== Mouse primary hepatocytes with siRNA knockdown of Lrrc58 compared with control siRNA ==

Primary hepatocytes from male C57BL/6 mice were transfected with an siRNA against Lrrc58 or with a scrambled control. The study proposes that LRRC58 is the substrate adaptor of a cullin-RING E3 ubiquitin ligase that sends cysteine dioxygenase (CDO1) for proteasomal degradation. CDO1 commits cysteine to the hypotaurine and taurine pathway.

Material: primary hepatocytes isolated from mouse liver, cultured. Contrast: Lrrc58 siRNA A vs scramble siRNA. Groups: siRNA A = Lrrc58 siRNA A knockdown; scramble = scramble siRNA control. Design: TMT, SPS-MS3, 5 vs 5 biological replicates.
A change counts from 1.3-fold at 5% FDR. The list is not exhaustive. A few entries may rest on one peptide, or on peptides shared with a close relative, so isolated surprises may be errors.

Of 7604 proteins compared, 90 were higher and 41 lower in “siRNA A” than in “scramble”.

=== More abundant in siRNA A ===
Gene	Description	Fold change
Cdo1	Cysteine dioxygenase type 1	5.2-fold
Rap1gap2	Rap1 GTPase-activating protein 2	4.7-fold
Prap1	Proline-rich acidic protein 1	3.8-fold
Mnt	Max-binding protein MNT	3.5-fold
Top3a	DNA topoisomerase 3-alpha	3.5-fold
Phlpp2	PH domain leucine-rich repeat-containing protein phosphatase 2	3.3-fold
Eda2r	Tumor necrosis factor receptor superfamily member 27	3.2-fold
Sgsm3	Small G protein signaling modulator 3	2.9-fold
Slc44a3	Choline transporter-like protein 3	2.8-fold
Zmynd11	Zinc finger MYND domain-containing protein 11	2.6-fold
Kcnn2	Small conductance calcium-activated potassium channel protein 2	2.4-fold
Nek8	Serine/threonine-protein kinase Nek8	2.3-fold
Gm11639	Predicted gene 11639	2.2-fold
Phlda3	Pleckstrin homology-like domain family A member 3	2.2-fold
Phc3	Polyhomeotic-like protein 3	2.2-fold
Coch	Cochlin	2.1-fold
Custos	Protein CUSTOS	2.1-fold
Polr3f	DNA-directed RNA polymerase III subunit RPC6	2-fold
Rbck1	RanBP-type and C3HC4-type zinc finger-containing protein 1	2-fold
Mdm2	E3 ubiquitin-protein ligase Mdm2	2-fold
Kat6a	Histone acetyltransferase KAT6A	2-fold
Inhba	Inhibin beta A chain	1.9-fold
Kat2b	Histone acetyltransferase KAT2B	1.9-fold
Zmym3	Zinc finger MYM-type protein 3	1.9-fold
Mblac1	Metallo-beta-lactamase domain-containing protein 1	1.9-fold
Gprc5a	Retinoic acid-induced protein 3	1.9-fold
Crym	Ketimine reductase mu-crystallin	1.9-fold
Nufip1	FMR1-interacting protein NUFIP1	1.8-fold
H1-0	Histone H1.0	1.8-fold
Actbl2	Beta-actin-like protein 2	1.8-fold
Atp6v1e1	V-type proton ATPase subunit E 1	1.8-fold
Plekhg3	Pleckstrin homology domain-containing family G member 3	1.7-fold
Snx29	Sorting nexin-29	1.7-fold
Neurl4	Neuralized-like protein 4	1.7-fold
Plbd2	Putative phospholipase B-like 2	1.7-fold
Selenot	Thioredoxin reductase-like selenoprotein T	1.7-fold
Dnlz	DNL-type zinc finger protein	1.6-fold
Yeats4	YEATS domain-containing protein 4	1.6-fold
Mt1	Metallothionein-1	1.6-fold
Nat8f4	N-acetyltransferase 8 (GCN5-related) family member 4	1.6-fold
Lpin3	Phosphatidate phosphatase LPIN3	1.6-fold
Mad1l1	Mitotic spindle assembly checkpoint protein MAD1	1.6-fold
Pde4c	3',5'-cyclic-AMP phosphodiesterase 4C	1.6-fold
Relb	Transcription factor RelB	1.6-fold
Mt2	Metallothionein-2	1.6-fold
Cldn4	Claudin-4	1.5-fold
Dph6	Diphthine--ammonia ligase	1.5-fold
Slc7a5	Large neutral amino acids transporter small subunit 1	1.5-fold
Cln5	Bis(monoacylglycero)phosphate synthase CLN5	1.5-fold
Pdk4	[Pyruvate dehydrogenase (acetyl-transferring)] kinase isozyme 4, mitochondrial	1.5-fold
Dennd1b	DENN domain-containing protein 1B	1.5-fold
Sp1	Transcription factor Sp1	1.5-fold
Gpat3	Glycerol-3-phosphate acyltransferase 3	1.5-fold
Rpusd2	Pseudouridylate synthase RPUSD2	1.5-fold
Pld3	5'-3' exonuclease PLD3	1.5-fold
Rin1	Ras and Rab interactor 1	1.4-fold
Gm5431	Predicted gene 5431	1.4-fold
Atp6ap2	Renin receptor	1.4-fold
Mitd1	MIT domain-containing protein 1	1.4-fold
Serpinb6b	NK13	1.4-fold
Ifi27l2b	Interferon alpha-inducible protein 27-like protein 2B	1.4-fold
Znhit6	Box C/D snoRNA protein 1	1.4-fold
Insig2	Insulin-induced gene 2 protein	1.4-fold
Fpgt	Fucose-1-phosphate guanylyltransferase	1.4-fold
Prrg4	Transmembrane gamma-carboxyglutamic acid protein 4	1.4-fold
Scyl3	Protein-associating with the carboxyl-terminal domain of ezrin	1.4-fold
Nipal1	Magnesium transporter NIPA3	1.4-fold
Cd9	CD9 antigen	1.4-fold
Gstp3	Glutathione S-transferase pi 3	1.4-fold
Mto1	5-taurinomethyluridine-[tRNA] synthase subunit MTO1, mitochondrial	1.4-fold
Ccl2	C-C motif chemokine 2	1.4-fold
Ccdc59	Thyroid transcription factor 1-associated protein 26	1.4-fold
Fhod1	FH1/FH2 domain-containing protein 1	1.4-fold
Rad23b	UV excision repair protein RAD23 homolog B	1.4-fold
Lig1	DNA ligase 1	1.4-fold
Slc16a3	Monocarboxylate transporter 4	1.4-fold
Hikeshi	Protein Hikeshi	1.3-fold
Cops8	COP9 signalosome complex subunit 8	1.3-fold
Acat3	Acetyl-Coenzyme A acetyltransferase 3	1.3-fold
Crip2	Cysteine-rich protein 2	1.3-fold
Rnf114	E3 ubiquitin-protein ligase RNF114	1.3-fold
Ube2q1	Ubiquitin-conjugating enzyme E2 Q1	1.3-fold
Gchfr	GTP cyclohydrolase 1 feedback regulatory protein	1.3-fold
Chchd1	Small ribosomal subunit protein mS37	1.3-fold
Arrb2	Beta-arrestin-2	1.3-fold
Cstb	Cystatin-B	1.3-fold
P4ha2	Prolyl 4-hydroxylase subunit alpha-2	1.3-fold
Gabpb1	GA-binding protein subunit beta-1	1.3-fold
Efhd2	EF-hand domain-containing protein D2	1.3-fold
Ppp3cb	Serine/threonine-protein phosphatase 2B catalytic subunit beta isoform	1.3-fold

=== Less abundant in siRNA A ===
Gene	Name	Fold change
Nr1h4	Bile acid receptor	1.9-fold
Sh3pxd2b	SH3 and PX domain-containing protein 2B	1.8-fold
Snx17	Sorting nexin-17	1.7-fold
Cpn2	Carboxypeptidase N subunit 2	1.6-fold
Atrx	Transcriptional regulator ATRX	1.6-fold
Pdcd4	Programmed cell death protein 4	1.6-fold
Pja1	E3 ubiquitin-protein ligase Praja-1	1.6-fold
Igfbp4	Insulin-like growth factor-binding protein 4	1.6-fold
Camkk2	Calcium/calmodulin-dependent protein kinase kinase 2	1.6-fold
Rilp	Rab-interacting lysosomal protein	1.5-fold
Irs1	Insulin receptor substrate 1	1.5-fold
Snx10	Sorting nexin-10	1.5-fold
Coa3	Cytochrome c oxidase assembly factor 3 homolog, mitochondrial	1.5-fold
Tle5	TLE family member 5	1.5-fold
Gde1	Glycerophosphodiester phosphodiesterase 1	1.5-fold
Ogfr	Opioid growth factor receptor	1.5-fold
Lrrc40	Leucine-rich repeat-containing protein 40	1.5-fold
Mgll	Monoglyceride lipase	1.5-fold
Rtp3	Receptor-transporting protein 3	1.4-fold
Deptor	DEP domain-containing mTOR-interacting protein	1.4-fold
Cgnl1	Cingulin-like protein 1	1.4-fold
Rnf115	E3 ubiquitin-protein ligase RNF115	1.4-fold
Cebpa	CCAAT/enhancer-binding protein alpha	1.4-fold
N4bp2	NEDD4-binding protein 2	1.4-fold
Hnf4a	Hepatocyte nuclear factor 4-alpha	1.4-fold
Klhl24	Kelch-like protein 24	1.4-fold
Whamm	WASP homolog-associated protein with actin, membranes and microtubules	1.4-fold
Mlxipl	Carbohydrate-responsive element-binding protein	1.4-fold
Ipo8	Importin-8	1.4-fold
Fbxo21	F-box only protein 21	1.4-fold
Sec62	Translocation protein SEC62	1.4-fold
Rps6kb2	Ribosomal protein S6 kinase beta-2	1.4-fold
Fcgrt	IgG receptor FcRn large subunit p51	1.4-fold
Mtus1	Microtubule-associated tumor suppressor 1 homolog	1.3-fold
Fyco1	FYVE and coiled-coil domain-containing protein 1	1.3-fold
Pcmtd1	Protein-L-isoaspartate O-methyltransferase domain-containing protein 1	1.3-fold
Stxbp6	Syntaxin-binding protein 6	1.3-fold
Sdf4	45 kDa calcium-binding protein	1.3-fold
Syngr2	Synaptogyrin-2	1.3-fold
Mlx	Max-like protein X	1.3-fold
Gtf2i	General transcription factor II-I	1.3-fold

Cysteine dioxygenase is the most increased protein, as expected if its degradation depends on LRRC58. Several other increases are classic p53 targets (Mdm2, Phlda3, Eda2r), and these are stronger with this siRNA than with a second Lrrc58 siRNA, so they may reflect transfection stress or off-target effects. The replicates are separately plated cultures and may derive from fewer mice.